## Protein content of human NCI-H441 lung adenocarcinoma cells grown in human plasma-like medium (1 to 270 of 7569)

NCI-H441 is a human lung adenocarcinoma cell line with features of distal airway epithelium. Here the cells were grown in human plasma-like medium, which is formulated to match the nutrient and metabolite levels of human blood rather than those of standard culture media. Some cultures also received an amino acid supplement for 24 hours, and whole-cell pellets were digested and measured by label-free data-independent mass spectrometry.

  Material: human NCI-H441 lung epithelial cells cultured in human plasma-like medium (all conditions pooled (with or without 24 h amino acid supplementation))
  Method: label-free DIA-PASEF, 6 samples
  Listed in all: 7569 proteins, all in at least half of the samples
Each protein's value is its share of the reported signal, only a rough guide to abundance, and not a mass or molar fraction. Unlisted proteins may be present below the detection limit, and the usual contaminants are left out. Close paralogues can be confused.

| rank | gene | accession | description | abundance (%) |
| --- | --- | --- | --- | --- |
| 1 | H4C1 | P62805 | Histone H4 | 1.1 |
| 2 | ACTB/ACTG1 | P60709 | Actin, cytoplasmic 1 | 0.9 |
| 3 | H2BC12/H2BC12L/H2BC4 | O60814 | Histone H2B type 1-K | 0.85 |
| 4 | KRT8 | P05787 | Keratin, type II cytoskeletal 8 | 0.74 |
| 5 | H2AC21 | Q8IUE6 | Histone H2A type 2-B | 0.62 |
| 6 | H1-4 | P10412 | Histone H1.4 | 0.6 |
| 7 | MSN | P26038 | Moesin | 0.58 |
| 8 | KRT7 | P08729 | Keratin, type II cytoskeletal 7 | 0.57 |
| 9 | H1-5 | P16401 | Histone H1.5 | 0.57 |
| 10 | HSP90AB1 | P08238 | Heat shock protein HSP 90-beta | 0.56 |
| 11 | KRT19 | P08727 | Keratin, type I cytoskeletal 19 | 0.56 |
| 12 | YWHAZ | P63104 | 14-3-3 protein zeta/delta | 0.55 |
| 13 | ALDOA | P04075 | Fructose-bisphosphate aldolase A | 0.51 |
| 14 | PKM | P14618 | Pyruvate kinase PKM | 0.5 |
| 15 | KRT18 | P05783 | Keratin, type I cytoskeletal 18 | 0.49 |
| 16 | TUBA1C | Q9BQE3 | Tubulin alpha-1C chain | 0.48 |
| 17 | TUBB | P07437 | Tubulin beta chain | 0.46 |
| 18 | LDHA | P00338 | L-lactate dehydrogenase A chain | 0.45 |
| 19 | H2AC20/H2AC18 | Q16777 | Histone H2A type 2-C | 0.44 |
| 20 | HSPA8 | P11142 | Heat shock cognate 71 kDa protein | 0.43 |
| 21 | PFN1 | P07737 | Profilin-1 | 0.38 |
| 22 | PGK1 | P00558 | Phosphoglycerate kinase 1 | 0.37 |
| 23 | SLC25A5 | P05141 | ADP/ATP translocase 2 | 0.37 |
| 24 | ENO1 | P06733 | Alpha-enolase | 0.36 |
| 25 | TUBB4B | P68371 | Tubulin beta-4B chain | 0.36 |
| 26 | GAPDH | P04406 | Glyceraldehyde-3-phosphate dehydrogenase | 0.35 |
| 27 | RPS27A | P62979 | Ubiquitin-ribosomal protein eS31 fusion protein | 0.33 |
| 28 | HSP90B1 | P14625 | Endoplasmin | 0.33 |
| 29 | EEF1G | P26641 | Elongation factor 1-gamma | 0.31 |
| 30 | AHCY | P23526 | Adenosylhomocysteinase | 0.31 |
| 31 | PPIA | P62937 | Peptidyl-prolyl cis-trans isomerase A | 0.3 |
| 32 | H3-7 | Q5TEC6 | Histone H3-7 | 0.3 |
| 33 | MYH9 | P35579 | Myosin-9 | 0.29 |
| 34 | HNRNPA2B1 | P22626 | Heterogeneous nuclear ribonucleoproteins A2/B1 | 0.29 |
| 35 | MIF | P14174 | Macrophage migration inhibitory factor | 0.29 |
| 36 | FLNA | P21333 | Filamin-A | 0.28 |
| 37 | ASNS | P08243 | Asparagine synthetase [glutamine-hydrolyzing] | 0.27 |
| 38 | TPI1 | P60174 | Triosephosphate isomerase | 0.27 |
| 39 | CALR | P27797 | Calreticulin | 0.27 |
| 40 | PDIA3 | P30101 | Protein disulfide-isomerase A3 | 0.27 |
| 41 | LDHB | P07195 | L-lactate dehydrogenase B chain | 0.26 |
| 42 | PRDX1 | Q06830 | Peroxiredoxin-1 | 0.25 |
| 43 | HSPA9 | P38646 | Stress-70 protein, mitochondrial | 0.25 |
| 44 | EIF4A1 | P60842 | Eukaryotic initiation factor 4A-I | 0.25 |
| 45 | MDH2 | P40926 | Malate dehydrogenase, mitochondrial | 0.25 |
| 46 | CFL1 | P23528 | Cofilin-1 | 0.24 |
| 47 | HSPA5 | P11021 | Endoplasmic reticulum chaperone BiP | 0.24 |
| 48 | APRT | P07741 | Adenine phosphoribosyltransferase | 0.23 |
| 49 | ANXA2 | P07355 | Annexin A2 | 0.23 |
| 50 | PGAM1 | P18669 | Phosphoglycerate mutase 1 | 0.23 |
| 51 | PLS3 | P13797 | Plastin-3 | 0.22 |
| 52 | CAP1 | Q01518 | Adenylyl cyclase-associated protein 1 | 0.22 |
| 53 | RAB1A | P62820 | Ras-related protein Rab-1A | 0.22 |
| 54 | YWHAE | P62258 | 14-3-3 protein epsilon | 0.22 |
| 55 | NAMPT | P43490 | Nicotinamide phosphoribosyltransferase | 0.21 |
| 56 | HNRNPU | Q00839 | Heterogeneous nuclear ribonucleoprotein U | 0.21 |
| 57 | PLEC | Q15149 | Plectin | 0.21 |
| 58 | ANXA1 | P04083 | Annexin A1 | 0.21 |
| 59 | PDIA4 | P13667 | Protein disulfide-isomerase A4 | 0.2 |
| 60 | RPS14 | P62263 | Small ribosomal subunit protein uS11 | 0.2 |
| 61 | MYL6 | P60660 | Myosin light polypeptide 6 | 0.2 |
| 62 | EEF1A1/EEF1A1P5 | P68104 | Elongation factor 1-alpha 1 | 0.2 |
| 63 | CLIC1 | O00299 | Chloride intracellular channel protein 1 | 0.2 |
| 64 | RPS16 | P62249 | Small ribosomal subunit protein uS9 | 0.19 |
| 65 | HSPA1A/HSPA1B | P0DMV8 | Heat shock 70 kDa protein 1A | 0.19 |
| 66 | RPL6 | Q02878 | Large ribosomal subunit protein eL6 | 0.19 |
| 67 | RAB35 | Q15286 | Ras-related protein Rab-35 | 0.19 |
| 68 | LMNA | P02545 | Prelamin-A/C | 0.19 |
| 69 | HSPD1 | P10809 | 60 kDa heat shock protein, mitochondrial | 0.19 |
| 70 | P4HB | P07237 | Protein disulfide-isomerase | 0.19 |
| 71 | HSPB1 | P04792 | Heat shock protein beta-1 | 0.19 |
| 72 | RPS18 | P62269 | Small ribosomal subunit protein uS13 | 0.19 |
| 73 | PRDX6 | P30041 | Peroxiredoxin-6 | 0.19 |
| 74 | TUBA4A | P68366 | Tubulin alpha-4A chain | 0.18 |
| 75 | RPL23A | P62750 | Large ribosomal subunit protein uL23 | 0.18 |
| 76 | EEF2 | P13639 | Elongation factor 2 | 0.18 |
| 77 | HNRNPK | P61978 | Heterogeneous nuclear ribonucleoprotein K | 0.18 |
| 78 | ATP5F1B | P06576 | ATP synthase F(1) complex subunit beta, mitochondrial | 0.18 |
| 79 | HMGA1 | P17096 | High mobility group protein HMG-I/HMG-Y | 0.17 |
| 80 | HSP90AA1 | P07900 | Heat shock protein HSP 90-alpha | 0.17 |
| 81 | RPL22 | P35268 | Large ribosomal subunit protein eL22 | 0.17 |
| 82 | ACTN4 | O43707 | Alpha-actinin-4 | 0.17 |
| 83 | CSTB | P04080 | Cystatin-B | 0.17 |
| 84 | NME2 | P22392 | Nucleoside diphosphate kinase B | 0.17 |
| 85 | SLC25A3 | Q00325 | Solute carrier family 25 member 3 | 0.17 |
| 86 | ERP29 | P30040 | Endoplasmic reticulum resident protein 29 | 0.16 |
| 87 | HNRNPH1 | P31943 | Heterogeneous nuclear ribonucleoprotein H | 0.16 |
| 88 | RPS9 | P46781 | Small ribosomal subunit protein uS4 | 0.16 |
| 89 | LGALS1 | P09382 | Galectin-1 | 0.16 |
| 90 | HNRNPC | P07910 | Heterogeneous nuclear ribonucleoproteins C1/C2 | 0.16 |
| 91 | TXN | P10599 | Thioredoxin | 0.15 |
| 92 | RPSA | P08865 | Small ribosomal subunit protein uS2 | 0.15 |
| 93 | RAN | P62826 | GTP-binding nuclear protein Ran | 0.15 |
| 94 | VCP | P55072 | Transitional endoplasmic reticulum ATPase | 0.15 |
| 95 | RPS6 | P62753 | Small ribosomal subunit protein eS6 | 0.15 |
| 96 | PYGB | P11216 | Glycogen phosphorylase, brain form | 0.15 |
| 97 | RPL4 | P36578 | Large ribosomal subunit protein uL4 | 0.15 |
| 98 | HSPE1 | P61604 | 10 kDa heat shock protein, mitochondrial | 0.15 |
| 99 | VAT1 | Q99536 | Synaptic vesicle membrane protein VAT-1 homolog | 0.15 |
| 100 | WDR1 | O75083 | WD repeat-containing protein 1 | 0.14 |
| 101 | TXNDC17 | Q9BRA2 | Thioredoxin domain-containing protein 17 | 0.14 |
| 102 | TKT | P29401 | Transketolase | 0.14 |
| 103 | RPS3 | P23396 | Small ribosomal subunit protein uS3 | 0.14 |
| 104 | RPL10A | P62906 | Large ribosomal subunit protein uL1 | 0.14 |
| 105 | TAGLN2 | P37802 | Transgelin-2 | 0.14 |
| 106 | ATP5F1A | P25705 | ATP synthase F(1) complex subunit alpha, mitochondrial | 0.14 |
| 107 | RPL8 | P62917 | Large ribosomal subunit protein uL2 | 0.14 |
| 108 | YWHAB | P31946 | 14-3-3 protein beta/alpha | 0.14 |
| 109 | RPS8 | P62241 | Small ribosomal subunit protein eS8 | 0.13 |
| 110 | RPL7 | P18124 | Large ribosomal subunit protein uL30 | 0.13 |
| 111 | MDH1 | P40925 | Malate dehydrogenase, cytoplasmic | 0.13 |
| 112 | PTGES3 | Q15185 | Prostaglandin E synthase 3 | 0.13 |
| 113 | FAU | P62861 | Ubiquitin-like FUBI-ribosomal protein eS30 fusion protein | 0.13 |
| 114 | ATP1B1 | P05026 | Sodium/potassium-transporting ATPase subunit beta-1 | 0.13 |
| 115 | RPL7A | P62424 | Large ribosomal subunit protein eL8 | 0.13 |
| 116 | PCBP2 | Q15366 | Poly(rC)-binding protein 2 | 0.13 |
| 117 | RACK1 | P63244 | Small ribosomal subunit protein RACK1 | 0.13 |
| 118 | HNRNPA1 | P09651 | Heterogeneous nuclear ribonucleoprotein A1 | 0.13 |
| 119 | LGALS3 | P17931 | Galectin-3 | 0.13 |
| 120 | PABPC1 | P11940 | Polyadenylate-binding protein 1 | 0.13 |
| 121 | MACROH2A1 | O75367 | Core histone macro-H2A.1 | 0.13 |
| 122 | NCL | P19338 | Nucleolin | 0.13 |
| 123 | RTN4 | Q9NQC3 | Reticulon-4 | 0.12 |
| 124 | HNRNPR | O43390 | Heterogeneous nuclear ribonucleoprotein R | 0.12 |
| 125 | PHB1 | P35232 | Prohibitin 1 | 0.12 |
| 126 | PRDX3 | P30048 | Thioredoxin-dependent peroxide reductase, mitochondrial | 0.12 |
| 127 | RPS28 | P62857 | Small ribosomal subunit protein eS28 | 0.12 |
| 128 | RPL18 | Q07020 | Large ribosomal subunit protein eL18 | 0.12 |
| 129 | MYL12B/MYL12A | O14950 | Myosin regulatory light chain 12B | 0.12 |
| 130 | XRCC5 | P13010 | X-ray repair cross-complementing protein 5 | 0.12 |
| 131 | SOD1 | P00441 | Superoxide dismutase [Cu-Zn] | 0.12 |
| 132 | RPS15A | P62244 | Small ribosomal subunit protein uS8 | 0.12 |
| 133 | ANXA5 | P08758 | Annexin A5 | 0.12 |
| 134 | RPL12 | P30050 | Large ribosomal subunit protein uL11 | 0.12 |
| 135 | RAB14 | P61106 | Ras-related protein Rab-14 | 0.12 |
| 136 | RPLP2 | P05387 | Large ribosomal subunit protein P2 | 0.12 |
| 137 | RPN1 | P04843 | Dolichyl-diphosphooligosaccharide--protein glycosyltransferase subunit 1 | 0.12 |
| 138 | LGALS3BP | Q08380 | Galectin-3-binding protein | 0.12 |
| 139 | PDIA6 | Q15084 | Protein disulfide-isomerase A6 | 0.12 |
| 140 | KATNAL2 | Q8IYT4 | Katanin p60 ATPase-containing subunit A-like 2 | 0.12 |
| 141 | EZR | P15311 | Ezrin | 0.12 |
| 142 | PCBP1 | Q15365 | Poly(rC)-binding protein 1 | 0.11 |
| 143 | EIF5A | P63241 | Eukaryotic translation initiation factor 5A-1 | 0.11 |
| 144 | DDOST | P39656 | Dolichyl-diphosphooligosaccharide--protein glycosyltransferase 48 kDa subunit | 0.11 |
| 145 | PHB2 | Q99623 | Prohibitin-2 | 0.11 |
| 146 | RPL27 | P61353 | Large ribosomal subunit protein eL27 | 0.11 |
| 147 | PTBP1 | P26599 | Polypyrimidine tract-binding protein 1 | 0.11 |
| 148 | RPS12 | P25398 | Small ribosomal subunit protein eS12 | 0.11 |
| 149 | DDX17 | Q92841 | Probable ATP-dependent RNA helicase DDX17 | 0.11 |
| 150 | PAICS | P22234 | Bifunctional phosphoribosylaminoimidazole carboxylase/phosphoribosylaminoimidazole succinocarboxamide synthetase | 0.11 |
| 151 | NPM1 | P06748 | Nucleophosmin | 0.11 |
| 152 | HNRNPD | Q14103 | Heterogeneous nuclear ribonucleoprotein D0 | 0.11 |
| 153 | NAP1L1 | P55209 | Nucleosome assembly protein 1-like 1 | 0.11 |
| 154 | PSME1 | Q06323 | Proteasome activator complex subunit 1 | 0.11 |
| 155 | MVP | Q14764 | Major vault protein | 0.11 |
| 156 | RPS25 | P62851 | Small ribosomal subunit protein eS25 | 0.11 |
| 157 | TUBB3 | Q13509 | Tubulin beta-3 chain | 0.11 |
| 158 | TXNRD1 | Q16881 | Thioredoxin reductase 1, cytoplasmic | 0.11 |
| 159 | RPS4X | P62701 | Small ribosomal subunit protein eS4, X isoform | 0.11 |
| 160 | MTHFD1 | P11586 | C-1-tetrahydrofolate synthase, cytoplasmic | 0.11 |
| 161 | ANXA3 | P12429 | Annexin A3 | 0.11 |
| 162 | EEF1D | P29692 | Elongation factor 1-delta | 0.11 |
| 163 | RPL14 | P50914 | Large ribosomal subunit protein eL14 | 0.11 |
| 164 | YBX1 | P67809 | Y-box-binding protein 1 | 0.11 |
| 165 | RPS7 | P62081 | Small ribosomal subunit protein eS7 | 0.11 |
| 166 | HNRNPM | P52272 | Heterogeneous nuclear ribonucleoprotein M | 0.11 |
| 167 | TAF15 | Q92804 | TATA-binding protein-associated factor 2N | 0.11 |
| 168 | XRCC6 | P12956 | X-ray repair cross-complementing protein 6 | 0.11 |
| 169 | DDX39B | Q13838 | Spliceosome RNA helicase DDX39B | 0.1 |
| 170 | PRDX5 | P30044 | Peroxiredoxin-5, mitochondrial | 0.1 |
| 171 | LRPPRC | P42704 | Leucine-rich PPR motif-containing protein, mitochondrial | 0.1 |
| 172 | IDH1 | O75874 | Isocitrate dehydrogenase [NADP] cytoplasmic | 0.1 |
| 173 | SRSF3 | P84103 | Serine/arginine-rich splicing factor 3 | 0.1 |
| 174 | RPL27A | P46776 | Large ribosomal subunit protein uL15 | 0.1 |
| 175 | RPS13 | P62277 | Small ribosomal subunit protein uS15 | 0.1 |
| 176 | RPL30 | P62888 | Large ribosomal subunit protein eL30 | 0.1 |
| 177 | RPL13A | P40429 | Large ribosomal subunit protein uL13 | 0.1 |
| 178 | RPL3 | P39023 | Large ribosomal subunit protein uL3 | 0.1 |
| 179 | GSTO1 | P78417 | Glutathione S-transferase omega-1 | 0.1 |
| 180 | NANS | Q9NR45 | N-acetylneuraminate-9-phosphate synthase | 0.1 |
| 181 | ARPC4 | P59998 | Actin-related protein 2/3 complex subunit 4 | 0.099 |
| 182 | PPA1 | Q15181 | Inorganic pyrophosphatase | 0.099 |
| 183 | SLC3A2 | P08195 | Amino acid transporter heavy chain SLC3A2 | 0.098 |
| 184 | RPL17 | P18621 | Large ribosomal subunit protein uL22 | 0.097 |
| 185 | CS | O75390 | Citrate synthase, mitochondrial | 0.097 |
| 186 | SERPINB1 | P30740 | Leukocyte elastase inhibitor | 0.096 |
| 187 | GSTP1 | P09211 | Glutathione S-transferase P | 0.096 |
| 188 | CANX | P27824 | Calnexin | 0.096 |
| 189 | GANAB | Q14697 | Neutral alpha-glucosidase AB | 0.095 |
| 190 | RPS27 | P42677 | Small ribosomal subunit protein eS27 | 0.095 |
| 191 | HMGB2 | P26583 | High mobility group protein B2 | 0.095 |
| 192 | STMN1 | P16949 | Stathmin | 0.094 |
| 193 | TRIM28 | Q13263 | Transcription intermediary factor 1-beta | 0.094 |
| 194 | RPL13 | P26373 | Large ribosomal subunit protein eL13 | 0.094 |
| 195 | STIP1 | P31948 | Stress-induced-phosphoprotein 1 | 0.094 |
| 196 | MT2A/MT1G/MT1X | P02795 | Metallothionein-2 | 0.094 |
| 197 | LAMP2 | P13473 | Lysosome-associated membrane glycoprotein 2 | 0.094 |
| 198 | RPS20 | P60866 | Small ribosomal subunit protein uS10 | 0.093 |
| 199 | CRABP2 | P29373 | Cellular retinoic acid-binding protein 2 | 0.092 |
| 200 | CAPZA1 | P52907 | F-actin-capping protein subunit alpha-1 | 0.092 |
| 201 | HNRNPAB | Q99729 | Heterogeneous nuclear ribonucleoprotein A/B | 0.092 |
| 202 | CLTC | Q00610 | Clathrin heavy chain 1 | 0.092 |
| 203 | LMNB1 | P20700 | Lamin-B1 | 0.091 |
| 204 | ERO1A | Q96HE7 | ERO1-like protein alpha | 0.09 |
| 205 | HDGF | P51858 | Hepatoma-derived growth factor | 0.09 |
| 206 | TPM3 | P06753 | Tropomyosin alpha-3 chain | 0.09 |
| 207 | VDAC3 | Q9Y277 | Non-selective voltage-gated ion channel VDAC3 | 0.089 |
| 208 | NPEPPS | P55786 | Puromycin-sensitive aminopeptidase | 0.089 |
| 209 | SRSF1 | Q07955 | Serine/arginine-rich splicing factor 1 | 0.089 |
| 210 | PRKDC | P78527 | DNA-dependent protein kinase catalytic subunit | 0.088 |
| 211 | RPL28 | P46779 | Large ribosomal subunit protein eL28 | 0.088 |
| 212 | PA2G4 | Q9UQ80 | Proliferation-associated protein 2G4 | 0.088 |
| 213 | RPS2 | P15880 | Small ribosomal subunit protein uS5 | 0.087 |
| 214 | RPL31 | P62899 | Large ribosomal subunit protein eL31 | 0.086 |
| 215 | RPS3A | P61247 | Small ribosomal subunit protein eS1 | 0.086 |
| 216 | GOT2 | P00505 | Aspartate aminotransferase, mitochondrial | 0.086 |
| 217 | KHDRBS1 | Q07666 | KH domain-containing, RNA-binding, signal transduction-associated protein 1 | 0.085 |
| 218 | RBMX | P38159 | RNA-binding motif protein, X chromosome | 0.085 |
| 219 | RPS19 | P39019 | Small ribosomal subunit protein eS19 | 0.085 |
| 220 | RPS10 | P46783 | Small ribosomal subunit protein eS10 | 0.084 |
| 221 | SERPINH1 | P50454 | Serpin H1 | 0.084 |
| 222 | PPIB | P23284 | Peptidyl-prolyl cis-trans isomerase B | 0.084 |
| 223 | RPL23 | P62829 | Large ribosomal subunit protein uL14 | 0.083 |
| 224 | ATIC | P31939 | Bifunctional purine biosynthesis protein ATIC | 0.083 |
| 225 | CMPK1 | P30085 | UMP-CMP kinase | 0.082 |
| 226 | ARL6IP5 | O75915 | PRA1 family protein 3 | 0.081 |
| 227 | TMEM109 | Q9BVC6 | Voltage-gated monoatomic cation channel TMEM109 | 0.081 |
| 228 | AARS1 | P49588 | Alanine--tRNA ligase, cytoplasmic | 0.081 |
| 229 | TRAP1 | Q12931 | Heat shock protein 75 kDa, mitochondrial | 0.08 |
| 230 | MYL9 | P24844 | Myosin regulatory light polypeptide 9 | 0.08 |
| 231 | HMGB1 | P09429 | High mobility group protein B1 | 0.08 |
| 232 | PARK7 | Q99497 | Parkinson disease protein 7 | 0.08 |
| 233 | TUFM | P49411 | Elongation factor Tu, mitochondrial | 0.079 |
| 234 | SND1 | Q7KZF4 | Staphylococcal nuclease domain-containing protein 1 | 0.079 |
| 235 | SLC2A1 | P11166 | Solute carrier family 2, facilitated glucose transporter member 1 | 0.079 |
| 236 | RPL11 | P62913 | Large ribosomal subunit protein uL5 | 0.079 |
| 237 | CALU | O43852 | Calumenin | 0.079 |
| 238 | RPL34 | P49207 | Large ribosomal subunit protein eL34 | 0.078 |
| 239 | GNAI2 | P04899 | Guanine nucleotide-binding protein G(i) subunit alpha-2 | 0.078 |
| 240 | RAB11B | Q15907 | Ras-related protein Rab-11B | 0.078 |
| 241 | TMPO | P42166 | Lamina-associated polypeptide 2, isoform alpha | 0.078 |
| 242 | RPL19 | P84098 | Large ribosomal subunit protein eL19 | 0.077 |
| 243 | VDAC2 | P45880 | Non-selective voltage-gated ion channel VDAC2 | 0.077 |
| 244 | CKAP4 | Q07065 | Cytoskeleton-associated protein 4 | 0.077 |
| 245 | RPL15 | P61313 | Large ribosomal subunit protein eL15 | 0.077 |
| 246 | UBE2I | P63279 | SUMO-conjugating enzyme UBC9 | 0.077 |
| 247 | DDT | P30046 | D-dopachrome decarboxylase | 0.076 |
| 248 | BSG | P35613 | Basigin | 0.076 |
| 249 | DHX9 | Q08211 | ATP-dependent RNA helicase A | 0.076 |
| 250 | ARF5 | P84085 | ADP-ribosylation factor 5 | 0.076 |
| 251 | NQO1 | P15559 | NAD(P)H dehydrogenase [quinone] 1 | 0.076 |
| 252 | GPD2 | P43304 | Glycerol-3-phosphate dehydrogenase, mitochondrial | 0.076 |
| 253 | PAFAH1B2 | P68402 | Platelet-activating factor acetylhydrolase IB subunit alpha2 | 0.076 |
| 254 | RPS5 | P46782 | Small ribosomal subunit protein uS7 | 0.076 |
| 255 | PPP2CA | P67775 | Serine/threonine-protein phosphatase 2A catalytic subunit alpha isoform | 0.075 |
| 256 | DARS1 | P14868 | Aspartate--tRNA ligase, cytoplasmic | 0.075 |
| 257 | GART | P22102 | Trifunctional purine biosynthetic protein adenosine-3 | 0.075 |
| 258 | TLN1 | Q9Y490 | Talin-1 | 0.074 |
| 259 | HP1BP3 | Q5SSJ5 | Heterochromatin protein 1-binding protein 3 | 0.074 |
| 260 | PEBP1 | P30086 | Phosphatidylethanolamine-binding protein 1 | 0.074 |
| 261 | RPL36A | P83881 | Large ribosomal subunit protein eL42 | 0.074 |
| 262 | RUVBL1 | Q9Y265 | RuvB-like 1 | 0.074 |
| 263 | LRRC59 | Q96AG4 | Leucine-rich repeat-containing protein 59 | 0.074 |
| 264 | RPL5 | P46777 | Large ribosomal subunit protein uL18 | 0.073 |
| 265 | SFPQ | P23246 | Splicing factor, proline- and glutamine-rich | 0.073 |
| 266 | TOP1 | P11387 | DNA topoisomerase 1 | 0.073 |
| 267 | TMED10 | P49755 | Transmembrane emp24 domain-containing protein 10 | 0.073 |
| 268 | STOML2 | Q9UJZ1 | Stomatin-like protein 2, mitochondrial | 0.072 |
| 269 | FUBP1 | Q96AE4 | Far upstream element-binding protein 1 | 0.072 |
| 270 | GNB2 | P62879 | Guanine nucleotide-binding protein G(I)/G(S)/G(T) subunit beta-2 | 0.072 |

Histones and actin head the list, with the simple-epithelium keratins 8, 7, 19 and 18 close behind, consistent with an epithelial carcinoma line. Glycolytic enzymes such as aldolase A, pyruvate kinase, lactate dehydrogenase A, enolase and GAPDH are also among the most abundant proteins. Asparagine synthetase, which cells make more of when amino acids are scarce, is also prominent. Values are each protein's share of the total measured signal, not absolute amounts.